APZ42_013661 (Serine hydroxymethyltransferase), Daphnia magna [A0A162QQA6]

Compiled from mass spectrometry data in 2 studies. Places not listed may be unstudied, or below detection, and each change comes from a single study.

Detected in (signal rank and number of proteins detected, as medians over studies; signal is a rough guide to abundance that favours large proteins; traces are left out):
gut: rank 570 of 5000 (1 study)
whole body: rank 640 of 4400 (1 study)
whole organism: rank 660 of 2300 (1 study)